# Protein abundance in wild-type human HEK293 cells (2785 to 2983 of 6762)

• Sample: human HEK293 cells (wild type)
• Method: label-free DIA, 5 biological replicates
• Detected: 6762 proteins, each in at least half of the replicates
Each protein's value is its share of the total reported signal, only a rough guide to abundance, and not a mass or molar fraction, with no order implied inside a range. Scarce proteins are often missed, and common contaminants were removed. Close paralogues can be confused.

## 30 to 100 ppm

| Gene | Name |
| --- | --- |
| AAR2 | Protein AAR2 homolog |
| ABI2 | Abl interactor 2 |
| ABT1 | Activator of basal transcription 1 |
| ACSF2 | Medium-chain acyl-CoA ligase ACSF2, mitochondrial |
| ACTMAP | Actin maturation protease |
| ACTR10 | Actin-related protein 10 |
| ADPRS | ADP-ribosylhydrolase ARH3 |
| AFF4 | AF4/FMR2 family member 4 |
| AGFG1 | Arf-GAP domain and FG repeat-containing protein 1 |
| ALG12 | Dol-P-Man:Man(7)GlcNAc(2)-PP-Dol alpha-1,6-mannosyltransferase |
| ALKBH5 | RNA demethylase ALKBH5 |
| AMPD2 | AMP deaminase 2 |
| ANKRD17 | Ankyrin repeat domain-containing protein 17 |
| APPL1 | DCC-interacting protein 13-alpha |
| ASCC2 | Activating signal cointegrator 1 complex subunit 2 |
| B2M | Beta-2-microglobulin |
| BAK1 | Bcl-2 homologous antagonist/killer |
| BCAM | Basal cell adhesion molecule |
| BCL2L13 | Bcl-2-like protein 13 |
| C2orf49 | Ashwin |
| CCDC22 | Coiled-coil domain-containing protein 22 |
| CCNB1 | G2/mitotic-specific cyclin-B1 |
| CDC123 | Translation initiation factor eIF2 assembly protein |
| CDC42BPA | Serine/threonine-protein kinase MRCK alpha |
| CDK6 | Cyclin-dependent kinase 6 |
| CKS2 | Cyclin-dependent kinases regulatory subunit 2 |
| CLASP2 | CLIP-associating protein 2 |
| CNOT9 | CCR4-NOT transcription complex subunit 9 |
| COG6 | Conserved oligomeric Golgi complex subunit 6 |
| COMMD4 | COMM domain-containing protein 4 |
| CRIPT | Cysteine-rich PDZ-binding protein |
| CTSZ | Cathepsin Z |
| CUL7 | Cullin-7 |
| DBT | Lipoamide acyltransferase component of branched-chain alpha-keto acid dehydrogenase complex, mitochondrial |
| DCTN4 | Dynactin subunit 4 |
| DEGS1 | Sphingolipid delta(4)-desaturase DES1 |
| DERA | Deoxyribose-phosphate aldolase |
| DHRS7 | Dehydrogenase/reductase SDR family member 7 |
| DHX33 | ATP-dependent RNA helicase DHX33 |
| DNAAF10 | Dynein axonemal assembly factor 10 |
| DNAJC2 | DnaJ homolog subfamily C member 2 |
| DPF2 | Zinc finger protein ubi-d4 |
| DPH2 | 2-(3-amino-3-carboxypropyl)histidine synthase subunit 2 |
| DYNC1LI2 | Cytoplasmic dynein 1 light intermediate chain 2 |
| EARS2 | Nondiscriminating glutamyl-tRNA synthetase EARS2, mitochondrial |
| EHD4 | EH domain-containing protein 4 |
| EHMT1 | Histone-lysine N-methyltransferase EHMT1 |
| EIF2B2 | Translation initiation factor eIF2B subunit beta |
| EIF2B5 | Translation initiation factor eIF2B subunit epsilon |
| ENDOG | Endonuclease G, mitochondrial |
| ERGIC3 | Endoplasmic reticulum-Golgi intermediate compartment protein 3 |
| ETFDH | Electron transfer flavoprotein-ubiquinone oxidoreductase, mitochondrial |
| FAH | Fumarylacetoacetase |
| FAHD2A | Oxaloacetate tautomerase FAHD2A, mitochondrial |
| FOXC1 | Forkhead box protein C1 |
| GADD45GIP1 | Large ribosomal subunit protein mL64 |
| GALNT7 | N-acetylgalactosaminyltransferase 7 |
| GCSH | Glycine cleavage system H protein, mitochondrial |
| GET4 | Golgi to ER traffic protein 4 homolog |
| GINS2 | DNA replication complex GINS protein PSF2 |
| GNPNAT1 | Glucosamine 6-phosphate N-acetyltransferase |
| GYG1 | Glycogenin-1 |
| HECTD1 | E3 ubiquitin-protein ligase HECTD1 |
| HMBS | Porphobilinogen deaminase |
| HS1BP3 | HCLS1-binding protein 3 |
| HTATIP2 | Protein HTATIP2 |
| IFT25 | Intraflagellar transport protein 25 homolog |
| IGBP1 | Immunoglobulin-binding protein 1 |
| IKBIP | Inhibitor of nuclear factor kappa-B kinase-interacting protein |
| INPP5K | Inositol polyphosphate 5-phosphatase K |
| INTS11 | Integrator complex subunit 11 |
| INTS13 | Integrator complex subunit 13 |
| INTS3 | Integrator complex subunit 3 |
| ISCU | Iron-sulfur cluster assembly enzyme ISCU |
| IST1 | IST1 homolog |
| IVNS1ABP | Influenza virus NS1A-binding protein |
| KIAA2013 | Uncharacterized protein KIAA2013 |
| KIF2C | Kinesin-like protein KIF2C |
| LAGE3 | EKC/KEOPS complex subunit LAGE3 |
| LEMD3 | Inner nuclear membrane protein Man1 |
| LIG1 | DNA ligase 1 |
| LRRFIP1 | Leucine-rich repeat flightless-interacting protein 1 |
| MAD1L1 | Mitotic spindle assembly checkpoint protein MAD1 |
| MAIP1 | m-AAA protease-interacting protein 1, mitochondrial |
| MAP4K4 | Mitogen-activated protein kinase kinase kinase kinase 4 |
| MEAF6 | Chromatin modification-related protein MEAF6 |
| MGA | MAX gene-associated protein |
| MGST1 | Microsomal glutathione S-transferase 1 |
| MIA3 | Transport and Golgi organization protein 1 homolog |
| MORF4L2 | Mortality factor 4-like protein 2 |
| MPC1 | Mitochondrial pyruvate carrier 1 |
| MPHOSPH6 | M-phase phosphoprotein 6 |
| MRFAP1 | MORF4 family-associated protein 1 |
| MRM3 | rRNA methyltransferase 3, mitochondrial |
| MRPL16 | Large ribosomal subunit protein uL16m |
| MRPL57 | Large ribosomal subunit protein mL63 |
| MRPS21 | Small ribosomal subunit protein bS21m |
| MTPAP | Poly(A) RNA polymerase, mitochondrial |
| NAPG | Gamma-soluble NSF attachment protein |
| NBN | Nibrin |
| NCAM1 | Neural cell adhesion molecule 1 |
| NDUFB7 | NADH dehydrogenase [ubiquinone] 1 beta subcomplex subunit 7 |
| NEK9 | Serine/threonine-protein kinase Nek9 |
| NEMP1 | Nuclear envelope integral membrane protein 1 |
| NIF3L1 | NIF3-like protein 1 |
| NKAP | NF-kappa-B-activating protein |
| NOCT | Nocturnin |
| NT5DC1 | 5'-nucleotidase domain-containing protein 1 |
| NUDCD1 | NudC domain-containing protein 1 |
| NUDCD3 | NudC domain-containing protein 3 |
| ODR4 | Protein odr-4 homolog |
| OSBP | Oxysterol-binding protein 1 |
| OSBPL9 | Oxysterol-binding protein-related protein 9 |
| PANK4 | 4'-phosphopantetheine phosphatase |
| PAPSS1 | Bifunctional 3'-phosphoadenosine 5'-phosphosulfate synthase 1 |
| PARD3 | Partitioning defective 3 homolog |
| PAXX | Protein PAXX |
| PBRM1 | Protein polybromo-1 |
| PCCA | Propionyl-CoA carboxylase alpha chain, mitochondrial |
| PDK3 | [Pyruvate dehydrogenase (acetyl-transferring)] kinase isozyme 3, mitochondrial |
| PDLIM7 | PDZ and LIM domain protein 7 |
| PDS5B | Sister chromatid cohesion protein PDS5 homolog B |
| PELO | Protein pelota homolog |
| PIBF1 | Progesterone-induced-blocking factor 1 |
| PIP4K2A | Phosphatidylinositol 5-phosphate 4-kinase type-2 alpha |
| PLOD2 | Procollagen-lysine,2-oxoglutarate 5-dioxygenase 2 |
| PLXNB2 | Plexin-B2 |
| POLR1F | DNA-directed RNA polymerase I subunit RPA43 |
| POLR2G | DNA-directed RNA polymerase II subunit RPB7 |
| PPIL3 | Peptidyl-prolyl cis-trans isomerase-like 3 |
| PPIP5K2 | Inositol hexakisphosphate and diphosphoinositol-pentakisphosphate kinase 2 |
| PRIM1 | DNA primase small subunit |
| PRKAR2B | cAMP-dependent protein kinase type II-beta regulatory subunit |
| PTGFRN | Prostaglandin F2 receptor negative regulator |
| PTRHD1 | Putative peptidyl-tRNA hydrolase PTRHD1 |
| PURB | Transcriptional regulator protein Pur-beta |
| RAB3GAP1 | Rab3 GTPase-activating protein catalytic subunit |
| RABEPK | Rab9 effector protein with kelch motifs |
| RABGGTA | Geranylgeranyl transferase type-2 subunit alpha |
| RAC3 | Ras-related C3 botulinum toxin substrate 3 |
| RBBP5 | Retinoblastoma-binding protein 5 |
| RBM19 | Probable RNA-binding protein 19 |
| RDH14 | Retinol dehydrogenase 14 |
| RNF214 | RING finger protein 214 |
| RRAS2 | Ras-related protein R-Ras2 |
| RTL8C | Retrotransposon Gag-like protein 8C |
| RTN4IP1 | NAD(P)H oxidoreductase RTN4IP1, mitochondrial |
| SAP30BP | SAP30-binding protein |
| SARM1 | NAD(+) hydrolase SARM1 |
| SCAMP1 | Secretory carrier-associated membrane protein 1 |
| SCFD1 | Sec1 family domain-containing protein 1 |
| SEC24B | Protein transport protein Sec24B |
| SFT2D3 | Vesicle transport protein SFT2C |
| SH3BGRL | Adapter SH3BGRL |
| SIKE1 | Suppressor of IKBKE 1 |
| SMAP2 | Stromal membrane-associated protein 2 |
| SMARCD2 | SWI/SNF-related matrix-associated actin-dependent regulator of chromatin subfamily D member 2 |
| SMG8 | Nonsense-mediated mRNA decay factor SMG8 |
| SNAP29 | Synaptosomal-associated protein 29 |
| SNAPIN | SNARE-associated protein Snapin |
| SOD2 | Superoxide dismutase [Mn], mitochondrial |
| SRXN1 | Sulfiredoxin-1 |
| STIM2 | Stromal interaction molecule 2 |
| TBC1D13 | TBC1 domain family member 13 |
| TERF2IP | Telomeric repeat-binding factor 2-interacting protein 1 |
| TIA1 | Cytotoxic granule associated RNA binding protein TIA1 |
| TJP1 | Tight junction protein 1 |
| TLE1 | Transducin-like enhancer protein 1 |
| TMA16 | Translation machinery-associated protein 16 |
| TMEM165 | Putative divalent cation/proton antiporter TMEM165 |
| TMEM259 | Membralin |
| TMEM263 | Transmembrane protein 263 |
| TNPO3 | Transportin-3 |
| TONSL | Tonsoku-like protein |
| TRAPPC4 | Trafficking protein particle complex subunit 4 |
| TRIOBP | TRIO and F-actin-binding protein |
| TRMT6 | tRNA (adenine(58)-N(1))-methyltransferase non-catalytic subunit TRM6 |
| TRRAP | Transformation/transcription domain-associated protein |
| TTC13 | Tetratricopeptide repeat protein 13 |
| TTC19 | Tetratricopeptide repeat protein 19, mitochondrial |
| TTK | Dual specificity protein kinase TTK |
| TUBGCP3 | Gamma-tubulin complex component 3 |
| TXLNG | Gamma-taxilin |
| UBAC2 | Ubiquitin-associated domain-containing protein 2 |
| UBFD1 | Ubiquitin domain-containing protein UBFD1 |
| USP13 | Ubiquitin carboxyl-terminal hydrolase 13 |
| VIRMA | Protein virilizer homolog |
| VPS36 | Vacuolar protein-sorting-associated protein 36 |
| VPS45 | Vacuolar protein sorting-associated protein 45 |
| WARS2 | Tryptophan--tRNA ligase, mitochondrial |
| WDR48 | WD repeat-containing protein 48 |
| YTHDC1 | YTH domain-containing protein 1 |
| YTHDF1 | YTH domain-containing family protein 1 |
| ZC3H13 | Zinc finger CCCH domain-containing protein 13 |
| ZC3HC1 | Zinc finger C3HC-type protein 1 |
| ZCCHC8 | Zinc finger CCHC domain-containing protein 8 |
| ZCCHC9 | Zinc finger CCHC domain-containing protein 9 |
| ZNF593 | Zinc finger protein 593 |
| ZW10 | Centromere/kinetochore protein zw10 homolog |